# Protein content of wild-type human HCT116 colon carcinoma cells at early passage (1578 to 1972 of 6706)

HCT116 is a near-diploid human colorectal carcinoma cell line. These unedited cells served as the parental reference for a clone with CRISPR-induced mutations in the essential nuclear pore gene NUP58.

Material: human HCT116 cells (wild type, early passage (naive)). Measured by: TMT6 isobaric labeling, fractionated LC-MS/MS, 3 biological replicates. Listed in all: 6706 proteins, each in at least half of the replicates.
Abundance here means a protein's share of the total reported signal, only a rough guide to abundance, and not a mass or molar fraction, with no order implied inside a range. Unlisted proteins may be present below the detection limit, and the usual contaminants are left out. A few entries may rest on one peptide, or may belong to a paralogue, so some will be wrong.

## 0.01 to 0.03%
gene	accession	protein
AARS2	Q5JTZ9	Alanine--tRNA ligase, mitochondrial
ABHD10	Q9NUJ1	Palmitoyl-protein thioesterase ABHD10, mitochondrial
ABLIM1	O14639	Actin-binding LIM protein 1
ABR	A0A0G2JQ41	Active breakpoint cluster region-related protein
ABT1	Q9ULW3	Activator of basal transcription 1
ACADSB	P45954	Short/branched chain specific acyl-CoA dehydrogenase, mitochondrial
ACBD3	Q9H3P7	Golgi resident protein GCP60
ACSF3	Q4G176	Malonate--CoA ligase ACSF3, mitochondrial
ACTL6A	O96019	Actin-like protein 6A
ADK	P55263	Adenosine kinase
AIMP2	Q13155	Aminoacyl tRNA synthase complex-interacting multifunctional protein 2
AIP	O00170	AH receptor-interacting protein
AK1	P00568	Adenylate kinase isoenzyme 1
AKR7A2	O43488	Aflatoxin B1 aldehyde reductase member 2
ALDH2	P05091	Aldehyde dehydrogenase, mitochondrial
ALDH4A1	P30038	Delta-1-pyrroline-5-carboxylate dehydrogenase, mitochondrial
AMPD2	Q01433	AMP deaminase 2
ANAPC1	Q9H1A4	Anaphase-promoting complex subunit 1
AP1B1	Q10567	AP-1 complex subunit beta-1
AP1M1	Q9BXS5	AP-1 complex subunit mu-1
AP2A2	O94973	AP-2 complex subunit alpha-2
ARFGEF2	Q9Y6D5	Brefeldin A-inhibited guanine nucleotide-exchange protein 2
ARHGAP17	Q68EM7	Rho GTPase-activating protein 17
ARHGEF10	H0YAN8	Rho guanine nucleotide exchange factor 10
ARHGEF12	Q9NZN5	Rho guanine nucleotide exchange factor 12
ARHGEF2	Q92974	Rho guanine nucleotide exchange factor 2
ARHGEF7	B1ALK7	Rho guanine nucleotide exchange factor 7
ARMT1	Q9H993	Damage-control phosphatase ARMT1
ARPC3	O15145	Actin-related protein 2/3 complex subunit 3
ASMTL	O95671	Probable bifunctional dTTP/UTP pyrophosphatase/methyltransferase protein
ATP13A1	Q9HD20	Endoplasmic reticulum transmembrane helix translocase
ATP2B1	P20020	Plasma membrane calcium-transporting ATPase 1
BOD1L1	Q8NFC6	Biorientation of chromosomes in cell division protein 1-like 1
BTAF1	A0A0A0MTH9	TATA-binding protein-associated factor 172
C19orf53	Q9UNZ5	Leydig cell tumor 10 kDa protein homolog
C9orf78	Q9NZ63	Splicing factor C9orf78
CBX8	Q9HC52	Chromobox protein homolog 8
CC2D1B	Q5T0F9	Coiled-coil and C2 domain-containing protein 1B
CCDC137	Q6PK04	Coiled-coil domain-containing protein 137
CCDC59	Q9P031	Thyroid transcription factor 1-associated protein 26
CCNB1	P14635	G2/mitotic-specific cyclin-B1
CD9	A6NNI4	Tetraspanin
CDK11B	A0A0D9SEI3	Cyclin-dependent kinase 11B
CDK2	G3V5T9	Cyclin-dependent kinase 2
CDK5RAP3	Q96JB5	CDK5 regulatory subunit-associated protein 3
CDV3	Q9UKY7	Protein CDV3 homolog
CFL2	Q9Y281	Cofilin-2
CGN	Q9P2M7	Cingulin
CHMP2A	O43633	Charged multivesicular body protein 2a
CHMP4B	Q9H444	Charged multivesicular body protein 4b
CHTOP	Q9Y3Y2	Chromatin target of PRMT1 protein
CIAPIN1	Q6FI81	Anamorsin
CLIP2	Q9UDT6	CAP-Gly domain-containing linker protein 2
CLPB	Q9H078	Mitochondrial disaggregase
CMTR1	Q8N1G2	Cap-specific mRNA (nucleoside-2'-O-)-methyltransferase 1
CNOT10	Q9H9A5	CCR4-NOT transcription complex subunit 10
COG3	Q96JB2	Conserved oligomeric Golgi complex subunit 3
COG4	A0A0A0MS45	Conserved oligomeric Golgi complex subunit 4
COG5	Q9UP83	Conserved oligomeric Golgi complex subunit 5
COIL	P38432	Coilin
COPG2	Q9UBF2	Coatomer subunit gamma-2
COPS3	Q9UNS2	COP9 signalosome complex subunit 3
COPS5	Q92905	COP9 signalosome complex subunit 5
CRYZ	Q08257	Quinone oxidoreductase
CSNK1A1	E7ETM0	Casein kinase I isoform alpha
CUTC	Q9NTM9	Copper homeostasis protein cutC homolog
CYFIP1	Q7L576	Cytoplasmic FMR1-interacting protein 1
DBR1	Q9UK59	Lariat debranching enzyme
DCXR	J3KS22	L-xylulose reductase
DDB2	Q92466	DNA damage-binding protein 2
DDX31	F8WAJ0	Probable ATP-dependent RNA helicase DDX31
DDX55	Q8NHQ9	ATP-dependent RNA helicase DDX55
DDX56	Q9NY93	Probable ATP-dependent RNA helicase DDX56
DHODH	Q02127	Dihydroorotate dehydrogenase (quinone), mitochondrial
DHX38	Q92620	Pre-mRNA-splicing factor ATP-dependent RNA helicase PRP16
DIAPH3	Q9NSV4	Protein diaphanous homolog 3
DLGAP5	Q15398	Disks large-associated protein 5
DMAP1	Q9NPF5	DNA methyltransferase 1-associated protein 1
DNAJB12	J3KPS0	DnaJ (Hsp40) homolog, subfamily B, member 12, isoform CRA_c
DPCD	Q9BVM2	Protein DPCD
DPYSL3	Q14195	Dihydropyrimidinase-related protein 3
DTYMK	P23919	Thymidylate kinase
DYNC1I2	Q13409	Cytoplasmic dynein 1 intermediate chain 2
E9PSI1	E9PSI1	Transmembrane 9 superfamily member
ECI2	A0A0C4DGA2	Enoyl-CoA delta isomerase 2, mitochondrial
EDRF1	Q3B7T1	Erythroid differentiation-related factor 1
EFL1	Q7Z2Z2	Elongation factor-like GTPase 1
EGFR	P00533	Epidermal growth factor receptor
EHBP1L1	Q8N3D4	EH domain-binding protein 1-like protein 1
EIF2AK4	H0YME5	eIF-2-alpha kinase GCN2
EIF2B1	Q14232	Translation initiation factor eIF2B subunit alpha
EIF2B3	Q9NR50	Translation initiation factor eIF2B subunit gamma
EIF3F	O00303	Eukaryotic translation initiation factor 3 subunit F
EIF3M	Q7L2H7	Eukaryotic translation initiation factor 3 subunit M
EIF4A2	Q14240	Eukaryotic initiation factor 4A-II
EIF4G3	A0A0U1RQK7	Eukaryotic translation initiation factor 4 gamma 3
EIF6	P56537	Eukaryotic translation initiation factor 6
ELP3	Q9H9T3	Elongator complex protein 3
ENAH	Q8N8S7	Protein enabled homolog
ERBIN	Q96RT1	Erbin
ERCC2	P18074	General transcription and DNA repair factor IIH helicase subunit XPD
ERLIN2	O94905	Erlin-2
ERP44	Q9BS26	Endoplasmic reticulum resident protein 44
EXOC1	Q9NV70	Exocyst complex component 1
EXOC2	Q96KP1	Exocyst complex component 2
EXOSC7	Q15024	Exosome complex component RRP42
FAR1	Q8WVX9	Fatty acyl-CoA reductase 1
FBXO22	Q8NEZ5	F-box only protein 22
FDXR	A0A0C4DFN8	NADPH:adrenodoxin oxidoreductase, mitochondrial
FECH	P22830	Ferrochelatase, mitochondrial
FN1	P02751	Fibronectin
FOXK2	Q01167	Forkhead box protein K2
FOXRED1	Q96CU9	FAD-dependent oxidoreductase domain-containing protein 1
FTO	Q9C0B1	Alpha-ketoglutarate-dependent dioxygenase FTO
FXR2	P51116	RNA-binding protein FXR2
GAA	P10253	Lysosomal alpha-glucosidase
GALK1	P51570	Galactokinase
GATAD2B	Q8WXI9	Transcriptional repressor p66-beta
GBE1	Q04446	1,4-alpha-glucan-branching enzyme
GCC1	Q96CN9	GRIP and coiled-coil domain-containing protein 1
GCC2	Q8IWJ2	GRIP and coiled-coil domain-containing protein 2
GGCT	O75223	Gamma-glutamylcyclotransferase
GIPC1	O14908	PDZ domain-containing protein GIPC1
GIT1	Q9Y2X7	ARF GTPase-activating protein GIT1
GLO1	Q04760	Lactoylglutathione lyase
GLS	O94925	Glutaminase kidney isoform, mitochondrial
GNG12	Q9UBI6	Guanine nucleotide-binding protein G(I)/G(S)/G(O) subunit gamma-12
GOLGA5	Q8TBA6	Golgin subfamily A member 5
GOPC	Q9HD26	Golgi-associated PDZ and coiled-coil motif-containing protein
GOSR1	E9PCW1	Golgi SNAP receptor complex member 1
GPATCH4	Q5T3I0	G patch domain-containing protein 4
GPS1	A0A096LP07	COP9 signalosome complex subunit 1
GSN	P06396	Gelsolin
GTF3C5	Q9Y5Q8	General transcription factor 3C polypeptide 5
H1-2	P16403	Histone H1.2
HADH	A0A0A0MSE2	Hydroxyacyl-coenzyme A dehydrogenase, mitochondrial
HDGFL2	Q7Z4V5	Hepatoma-derived growth factor-related protein 2
HELZ	J3QS41	Probable helicase with zinc finger domain
HIP1	O00291	Huntingtin-interacting protein 1
HK2	P52789	Hexokinase-2
HN1L	A6NGP5	Hematological and neurological-expressed 1-like protein
HNRNPA0	Q13151	Heterogeneous nuclear ribonucleoprotein A0
HSD17B11	D6RCD0	Estradiol 17-beta-dehydrogenase 11
HSPA14	Q0VDF9	Heat shock 70 kDa protein 14
ILK	A0A0A0MTH3	Integrin-linked protein kinase
ILKAP	Q9H0C8	Integrin-linked kinase-associated serine/threonine phosphatase 2C
IMP4	Q96G21	U3 small nucleolar ribonucleoprotein protein IMP4
INTS13	Q9NVM9	Integrator complex subunit 13
IPO11	Q9UI26	Importin-11
IPO4	Q8TEX9	Importin-4
IQGAP3	Q86VI3	Ras GTPase-activating-like protein IQGAP3
IST1	P53990	IST1 homolog
ITGAV	P06756	Integrin alpha-V
ITSN1	Q15811	Intersectin-1
KIF14	Q15058	Kinesin-like protein KIF14
KIF20B	Q96Q89	Kinesin-like protein KIF20B
KIF22	H3BRB3	Kinesin-like protein
KIF2A	O00139	Kinesin-like protein KIF2A
KLHDC4	Q8TBB5	Kelch domain-containing protein 4
KNL1	Q8NG31	Outer kinetochore KNL1 complex subunit KNL1
KPNA1	P52294	Importin subunit alpha-5
LAD1	H0Y901	Ladinin-1
LAMC1	P11047	Laminin subunit gamma-1
LMAN2	D6RBV2	Vesicular integral-membrane protein VIP36
LRWD1	Q9UFC0	Leucine-rich repeat and WD repeat-containing protein 1
LSR	Q86X29	Lipolysis-stimulated lipoprotein receptor
LTV1	Q96GA3	Protein LTV1 homolog
MACROH2A2	Q9P0M6	Core histone macro-H2A.2
MAD2L1	Q13257	Mitotic spindle assembly checkpoint protein MAD2A
MANF	A8K878	Mesencephalic astrocyte-derived neurotrophic factor
MAOB	P27338	Amine oxidase [flavin-containing] B
MAP1S	Q66K74	Microtubule-associated protein 1S
MAP2K2	P36507	Dual specificity mitogen-activated protein kinase kinase 2
MAPT	P10636	Microtubule-associated protein tau
MCCC2	Q9HCC0	Methylcrotonoyl-CoA carboxylase beta chain, mitochondrial
MCMBP	Q9BTE3	Mini-chromosome maintenance complex-binding protein
MED16	Q9Y2X0	Mediator of RNA polymerase II transcription subunit 16
MET	P08581	Hepatocyte growth factor receptor
MGME1	Q9BQP7	Mitochondrial genome maintenance exonuclease 1
MLEC	Q14165	Malectin
MORC3	Q14149	MORC family CW-type zinc finger protein 3
MRM3	Q9HC36	rRNA methyltransferase 3, mitochondrial
MRPL11	Q9Y3B7	Large ribosomal subunit protein uL11m
MRPL15	Q9P015	Large ribosomal subunit protein uL15m
MRPL2	Q5T653	Large ribosomal subunit protein uL2m
MRPL38	Q96DV4	Large ribosomal subunit protein mL38
MRPL40	Q9NQ50	Large ribosomal subunit protein mL40
MRPL41	Q8IXM3	Large ribosomal subunit protein mL41
MRPL47	Q9HD33	Large ribosomal subunit protein uL29m
MRPS34	C9JJ19	28S ribosomal protein S34, mitochondrial
MRPS35	P82673	Small ribosomal subunit protein mS35
MTR	Q99707	Methionine synthase
MYDGF	Q969H8	Myeloid-derived growth factor
MYL12A	J3QRS3	Myosin regulatory light chain 12A
MYO1E	Q12965	Unconventional myosin-Ie
NAA50	E7EQ69	N-alpha-acetyltransferase 50
NANS	Q9NR45	N-acetylneuraminate-9-phosphate synthase
NAP1L1	F5H4R6	Nucleosome assembly protein 1-like 1
NCBP3	Q53F19	Nuclear cap-binding protein subunit 3
NDUFA6	A0A0C4DGS0	NADH dehydrogenase [ubiquinone] 1 alpha subcomplex subunit 6
NDUFAF2	Q8N183	NADH dehydrogenase [ubiquinone] 1 alpha subcomplex assembly factor 2
NDUFB10	O96000	NADH dehydrogenase [ubiquinone] 1 beta subcomplex subunit 10
NELFA	A0A0C4DFX9	Negative elongation factor A
NELFE	P18615	Negative elongation factor E
NIF3L1	Q9GZT8	NIF3-like protein 1
NIPSNAP1	Q9BPW8	Protein NipSnap homolog 1
NIPSNAP2	O75323	Protein NipSnap homolog 2
NOA1	Q8NC60	Nitric oxide-associated protein 1
NOL8	Q76FK4	Nucleolar protein 8
NOL9	Q5SY16	Polynucleotide 5'-hydroxyl-kinase NOL9
NT5C2	P49902	Cytosolic purine 5'-nucleotidase
NT5DC1	Q5TFE4	5'-nucleotidase domain-containing protein 1
NT5DC2	Q9H857	5'-nucleotidase domain-containing protein 2
NT5E	P21589	5'-nucleotidase
NUP58	H7BYF2	Nucleoporin p58/p45
NUP88	Q99567	Nuclear pore complex protein Nup88
NUSAP1	Q9BXS6	Nucleolar and spindle-associated protein 1
OAS3	Q9Y6K5	2'-5'-oligoadenylate synthase 3
OGFOD1	Q8N543	Prolyl 3-hydroxylase OGFOD1
ORC5	G3V0H0	Origin recognition complex subunit 5
OS9	Q13438	Protein OS-9
OTUD4	Q01804	OTU domain-containing protein 4
OXA1L	J3KNA0	Mitochondrial inner membrane protein OXA1L
P4HA2	O15460	Prolyl 4-hydroxylase subunit alpha-2
PAK1	Q13153	Serine/threonine-protein kinase PAK 1
PAK1IP1	Q9NWT1	p21-activated protein kinase-interacting protein 1
PAK4	O96013	Serine/threonine-protein kinase PAK 4
PALD1	Q9ULE6	Paladin
PALM2AKAP2	Q9Y2D5	PALM2-AKAP2 fusion protein
PAPD5	H3BQM0	Non-canonical poly(A) RNA polymerase PAPD5
PAPOLA	G3XAH6	Poly(A) polymerase alpha
PAXBP1	Q9Y5B6	PAX3- and PAX7-binding protein 1
PCBP1	Q15365	Poly(rC)-binding protein 1
PDLIM1	O00151	PDZ and LIM domain protein 1
PELO	Q9BRX2	Protein pelota homolog
PELP1	Q8IZL8	Proline-, glutamic acid- and leucine-rich protein 1
PFDN6	O15212	Prefoldin subunit 6
PGP	A6NDG6	Glycerol-3-phosphate phosphatase
PHF3	Q92576	PHD finger protein 3
PI4K2A	Q9BTU6	Phosphatidylinositol 4-kinase type 2-alpha
PICALM	H0YEF7	Phosphatidylinositol-binding clathrin assembly protein
PNO1	Q9NRX1	RNA-binding protein PNO1
POLR3A	O14802	DNA-directed RNA polymerase III subunit RPC1
PPIF	P30405	Peptidyl-prolyl cis-trans isomerase F, mitochondrial
PPIG	Q13427	Peptidyl-prolyl cis-trans isomerase G
PPIL4	Q8WUA2	Peptidyl-prolyl cis-trans isomerase-like 4
PPM1B	O75688	Protein phosphatase 1B
PPME1	Q9Y570	Protein phosphatase methylesterase 1
PPP1R7	Q15435	Protein phosphatase 1 regulatory subunit 7
PPP1R8	Q12972	Nuclear inhibitor of protein phosphatase 1
PPP1R9B	Q96SB3	Neurabin-2
PPP3CA	Q08209	Protein phosphatase 3 catalytic subunit alpha
PPP4R3A	Q6IN85	Serine/threonine-protein phosphatase 4 regulatory subunit 3A
PRKAR2A	P13861	cAMP-dependent protein kinase type II-alpha regulatory subunit
PRORP	O15091	Mitochondrial ribonuclease P catalytic subunit
PSMB1	P20618	Proteasome subunit beta type-1
PTPN12	Q05209	Tyrosine-protein phosphatase non-receptor type 12
PUS1	G8JLB3	tRNA pseudouridine synthase
PYCR2	Q96C36	Pyrroline-5-carboxylate reductase 2
QDPR	P09417	Dihydropteridine reductase
QRICH1	Q2TAL8	Transcriptional regulator QRICH1
QSER1	Q2KHR3	Glutamine and serine-rich protein 1
QSOX2	Q6ZRP7	Sulfhydryl oxidase 2
RAB11FIP1	Q6WKZ4	Rab11 family-interacting protein 1
RAB13	P51153	Ras-related protein Rab-13
RAB1A	P62820	Ras-related protein Rab-1A
RAB2A	P61019	Ras-related protein Rab-2A
RAB8A	P61006	Ras-related protein Rab-8A
RAD18	Q9NS91	E3 ubiquitin-protein ligase RAD18
RAD21	O60216	Double-strand-break repair protein rad21 homolog
RANBP1	P43487	Ran-specific GTPase-activating protein
RANBP9	Q96S59	Ran-binding protein 9
RAVER1	A0A087WZ13	Ribonucleoprotein PTB-binding 1
RB1	P06400	Retinoblastoma-associated protein
RBM34	P42696	RNA-binding protein 34
RBP1	A0A0A0MQT0	Retinol binding protein 1, cellular
RCL1	Q9Y2P8	RNA 3'-terminal phosphate cyclase-like protein
RCN1	Q15293	Reticulocalbin-1
RCOR1	Q9UKL0	REST corepressor 1
REPS1	Q96D71	RalBP1-associated Eps domain-containing protein 1
RFC3	P40938	Replication factor C subunit 3
RHEB	Q15382	GTP-binding protein Rheb
RIC8A	Q9NPQ8	Chaperone Ric-8A
RIOX2	Q8IUF8	Ribosomal oxygenase 2
RNPS1	H3BMM9	RNA-binding protein with serine-rich domain 1
RPL31	B7Z4C8	60S ribosomal protein L31
RPL35	P42766	Large ribosomal subunit protein uL29
RPS14	P62263	Small ribosomal subunit protein uS11
RPS15A	P62244	Small ribosomal subunit protein uS8
RPS17	P08708	Small ribosomal subunit protein eS17
RPS20	P60866	Small ribosomal subunit protein uS10
RPS21	P63220	Small ribosomal subunit protein eS21
RPS26	P62854	Small ribosomal subunit protein eS26
RPS6KA4	A0A0A6YYC0	Ribosomal protein S6 kinase alpha-4
RRP9	O43818	U3 small nucleolar RNA-interacting protein 2
RSL24D1	Q9UHA3	Probable ribosome biogenesis protein RLP24
S100A4	P26447	Protein S100-A4
SACS	Q9NZJ4	Sacsin
SBDS	Q9Y3A5	Ribosome maturation protein SBDS
SBNO1	A3KN83	Protein strawberry notch homolog 1
SCYL2	A0A0U1RQQ9	SCY1-like protein 2
SEC16A	F1T0I1	Protein transport protein Sec16A
SEC23A	F5H365	Protein transport protein Sec23A
SEC23B	Q15437	Protein transport protein Sec23B
SEC61A1	B4DR61	Protein transport protein Sec61 subunit alpha isoform 1
SEC63	Q9UGP8	Translocation protein SEC63 homolog
SEPT10	B5ME97	Septin 10, isoform CRA_c
SH3BP1	Q9Y3L3	SH3 domain-binding protein 1
SH3GLB2	B7ZC38	Endophilin-B2
SHCBP1	Q8NEM2	SHC SH2 domain-binding protein 1
SHMT1	P34896	Serine hydroxymethyltransferase, cytosolic
SKIC3	Q6PGP7	Superkiller complex protein 3
SLC16A3	O15427	Monocarboxylate transporter 4
SLC25A5	P05141	ADP/ATP translocase 2
SMC6	Q96SB8	Structural maintenance of chromosomes protein 6
SMG1	Q96Q15	Serine/threonine-protein kinase SMG1
SMG8	Q8ND04	Nonsense-mediated mRNA decay factor SMG8
SMPD4	H7BXF4	Sphingomyelin phosphodiesterase 4
SNRNP40	Q96DI7	U5 small nuclear ribonucleoprotein 40 kDa protein
SNX27	Q96L92	Sorting nexin-27
SORBS3	O60504	Vinexin
SPR	P35270	Sepiapterin reductase
SQOR	Q9Y6N5	Sulfide:quinone oxidoreductase, mitochondrial
SRPK1	Q96SB4	SRSF protein kinase 1
SRRM1	A9Z1X7	Serine/arginine repetitive matrix protein 1
STAT3	P40763	Signal transducer and activator of transcription 3
STK3	Q13188	Serine/threonine-protein kinase 3
STX5	Q13190	Syntaxin-5
STXBP1	P61764	Syntaxin-binding protein 1
SUGP1	Q8IWZ8	SURP and G-patch domain-containing protein 1
SUN2	Q9UH99	SUN domain-containing protein 2
SURF6	O75683	Surfeit locus protein 6
TACC3	Q9Y6A5	Transforming acidic coiled-coil-containing protein 3
TAF15	Q92804	TATA-binding protein-associated factor 2N
TAOK1	Q7L7X3	Serine/threonine-protein kinase TAO1
TAOK2	Q9UL54	Serine/threonine-protein kinase TAO2
TARDBP	Q13148	TAR DNA-binding protein 43
TBC1D4	O60343	TBC1 domain family member 4
TBCA	O75347	Tubulin-specific chaperone A
TBCD	J3KR97	Tubulin-specific chaperone D
TBL2	E9PF19	Transducin beta-like protein 2
TCAF1	Q9Y4C2	TRPM8 channel-associated factor 1
TCEB3	A0A024RAC6	Transcription elongation factor B (SIII), polypeptide 3 (110kDa, elongin A), isoform CRA_a
TELO2	Q9Y4R8	Telomere length regulation protein TEL2 homolog
TERF2IP	Q9NYB0	Telomeric repeat-binding factor 2-interacting protein 1
TFB2M	Q9H5Q4	Dimethyladenosine transferase 2, mitochondrial
TFG	Q92734	Protein TFG
TIAL1	Q01085	Nucleolysin TIAR
TIMM50	Q3ZCQ8	Mitochondrial import inner membrane translocase subunit TIM50
TIPRL	O75663	TIP41-like protein
TM9SF2	Q99805	Transmembrane 9 superfamily member 2
TM9SF4	A0A0C4DFM1	Transmembrane 9 superfamily member
TMF1	A0A0A0MTG4	TATA element modulatory factor
TMOD3	Q9NYL9	Tropomodulin-3
TNPO1	Q92973	Transportin-1
TRIM72	Q6ZMU5	Tripartite motif-containing protein 72
TRIP13	Q15645	Pachytene checkpoint protein 2 homolog
TRIP4	Q15650	Activating signal cointegrator 1
TRMT1	Q9NXH9	tRNA (guanine(26)-N(2))-dimethyltransferase
TRMT1L	Q7Z2T5	tRNA (guanine(27)-N(2))-dimethyltransferase
TRUB1	Q8WWH5	Pseudouridylate synthase TRUB1
TSFM	P43897	Elongation factor Ts, mitochondrial
TTF2	Q9UNY4	Transcription termination factor 2
TTN	Q8WZ42	Titin
TUBB6	Q9BUF5	Tubulin beta-6 chain
TUBGCP3	Q96CW5	Gamma-tubulin complex component 3
UAP1	Q16222	UDP-N-acetylhexosamine pyrophosphorylase
UBAP2	Q5T6F2	Ubiquitin-associated protein 2
UBE4A	Q14139	Ubiquitin conjugation factor E4 A
UPF3B	Q9BZI7	Regulator of nonsense transcripts 3B
UQCC2	Q9BRT2	Ubiquinol-cytochrome c reductase complex assembly factor 2
URB2	Q14146	Unhealthy ribosome biogenesis protein 2 homolog
UTP25	Q68CQ4	U3 small nucleolar RNA-associated protein 25 homolog
UTP3	Q9NQZ2	Something about silencing protein 10
VAC14	Q08AM6	Protein VAC14 homolog
VAMP7	P51809	Vesicle-associated membrane protein 7
VAPB	O95292	Vesicle-associated membrane protein-associated protein B/C
VASP	P50552	Vasodilator-stimulated phosphoprotein
VAV2	P52735	Guanine nucleotide exchange factor VAV2
VPS29	F8VXU5	Vacuolar protein sorting-associated protein 29
VPS33B	Q9H267	Vacuolar protein sorting-associated protein 33B
VPS36	Q86VN1	Vacuolar protein-sorting-associated protein 36
VPS4A	Q9UN37	Vacuolar protein sorting-associated protein 4A
WDR48	Q8TAF3	WD repeat-containing protein 48
WDR5	P61964	WD repeat-containing protein 5
WDR74	Q6RFH5	WD repeat-containing protein 74
WDR82	Q6UXN9	WD repeat-containing protein 82
WTAP	Q15007	Pre-mRNA-splicing regulator WTAP
XPO4	F2Z2X4	Exportin-4
XRCC4	Q13426	DNA repair protein XRCC4
XRN1	Q8IZH2	5'-3' exoribonuclease 1
YTHDC2	Q9H6S0	3'-5' RNA helicase YTHDC2
YY1	P25490	Transcriptional repressor protein YY1
ZC3H13	Q5T200	Zinc finger CCCH domain-containing protein 13
ZNF185	O15231	Zinc finger protein 185